## Rattus norvegicus Anpep (Aminopeptidase N) [P15684]

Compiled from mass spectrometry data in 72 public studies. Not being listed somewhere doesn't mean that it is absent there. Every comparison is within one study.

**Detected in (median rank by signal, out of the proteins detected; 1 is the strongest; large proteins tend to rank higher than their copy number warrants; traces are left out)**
  intestinal fluid: no. 17 of 480 (1 study)
  urine: no. 38 of 1900 (1 study)
  biotube graft: no. 42 of 1600 (1 study)
  bone marrow mesenchymal stromal cells: no. 140 of 7300 (1 study)
  kidney: no. 190 of 4000 (6 studies, 64 to 540)
  NR8383 cells: no. 190 of 3700 (2 studies, 150 to 240)
  cochlea: no. 180 of 2000 (1 study)
  NR8383 macrophages: no. 150 of 1300 (1 study)
  kidney tubules: no. 330 of 5900 (1 study)
  bronchoalveolar lavage fluid: no. 120 of 470 (1 study)
  glomerulus: no. 490 of 6200 (1 study)
  cardiomyocyte-neuron co-culture: no. 380 of 2500 (1 study)
  lung: no. 790 of 5100 (3 studies, 740 to 870)
  prostate: no. 700 of 3900 (1 study)
  skin: no. 320 of 780 (1 study)
  submandibular gland: no. 860 of 4700 (1 study)
  brain: no. 1500 of 6100 (2 studies, 1300 to 1700)
  liver microtissues: no. 600 of 880 (1 study)
  Sertoli cells: no. 1400 of 4400 (1 study)
  cerebrospinal fluid: no. 660 of 990 (1 study)
  neurointermediate lobe of pituitary: no. 1900 of 7400 (2 studies, 1600 to 2300)
  skeletal muscle: no. 1400 of 3400 (1 study)
  right ventricle: no. 1800 of 5300 (1 study)
  cardiomyocytes: no. 1700 of 4700 (2 studies, 1100 to 2200)
  liver: no. 1300 of 2800 (13 studies, middle half 1000 to 1500)
  cerebral cortex: no. 1600 of 3900 (1 study)
  primary hepatocytes: no. 1200 of 2200 (1 study)
  spinal cord: no. 2100 of 6200 (3 studies, 1800 to 4000)
  thymus: no. 1600 of 3800 (1 study)
  left ventricle: no. 2000 of 5400 (1 study)
  heart ventricle: no. 1300 of 2100 (1 study)
  heart: no. 1900 of 4400 (6 studies, 1100 to 3300)
  right atrium: no. 2200 of 5700 (1 study)
  left atrium: no. 2200 of 5600 (1 study)
  spleen: no. 1500 of 2600 (1 study)
  INS-1 832/13 cells: no. 1800 of 3200 (1 study)
  INS-1 cells: no. 2300 of 4600 (1 study)
  trigeminal ganglion: no. 2300 of 4800 (1 study)
  lateral septum: no. 2100 of 3800 (1 study)
  atrial cardiomyocytes: no. 2300 of 4400 (1 study)
  frontal cortex: no. 3200 of 6700 (1 study)
  hippocampus: no. 3600 of 8000 (3 studies, 2900 to 4500)
  heart left ventricle: no. 2600 of 3900 (1 study)
  nucleus accumbens: no. 3300 of 5900 (2 studies, 3000 to 3700)
  heart primordium: no. 3800 of 7200 (1 study)

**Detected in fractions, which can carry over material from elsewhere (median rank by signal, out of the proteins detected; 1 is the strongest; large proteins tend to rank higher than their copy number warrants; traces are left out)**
  urine, extracellular vesicles: no. 20 of 410 (1 study)
  kidney, mitochondria: no. 88 of 810 (1 study)
  juxtamedullary renal cortex, depleted of abundant proteins: no. 210 of 1500 (1 study)
  cardiomyocytes, membranes and myofilaments: no. 240 of 1500 (1 study)
  outer renal cortex, depleted of abundant proteins: no. 420 of 1500 (1 study)
  right ventricle, mitochondria: no. 700 of 2500 (1 study)
  liver, microsomes: no. 1500 of 5400 (1 study)

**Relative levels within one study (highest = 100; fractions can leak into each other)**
  kidney 100, lung 7, liver 5, skeletal muscle 2, down to testis 1
  kidney 100, lung 6, skeletal muscle 3, testis 1
  microvascular fragment spheroids 100, tumor cell spheroids 34, angiotumoroids 21

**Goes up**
  hearts of young Sprague-Dawley rats, males and females pooled | doxorubicin vs saline | 4.6× (n=6)
  liver of adult female Wistar rats | pregnancy (day 18 of gestation) vs non-pregnant | 1.7× (n=7)
  neonatal rat ventricular myocytes in culture | Tbx18 transduction vs GFP transduction | 1.4× (n=5)

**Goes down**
  angiotumoroids of primary rat breast tumor cells co-cultured with adipose-derived microvascular fragments in low-attachment culture vs spheroids of rat adipose-derived microvascular fragments grown in low-attachment culture | angiotumoroid (tumor cells plus microvascular fragments) vs microvascular fragment spheroid | 4.6× (n=4)
  liver of adult male Sprague-Dawley rats fed a standard diet | high-dose disulfiram vs control diet | 1.7× (n=8)

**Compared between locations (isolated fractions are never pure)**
  femoral bone tissue of rats | defect callus with scaffold vs contralateral bone, diabetic rats, 21 days | 1.5× higher (n=4)
  Rattus norvegicus | kidney vs lung | 15× higher (n=8, technical repeats)
  Rattus norvegicus | kidney vs liver | 7× higher (n=3)
  Rattus norvegicus | liver vs brain | 4.2× higher (n=8, technical repeats)
  Rattus norvegicus | lung vs kidney | 19× lower (n=4)
  Rattus norvegicus | leg muscle vs kidney | 35× lower (n=4)
  Rattus norvegicus | testis vs liver, both fresh frozen | 3.8× lower (n=4)
  Rattus norvegicus | testis vs kidney | 180× lower (n=4)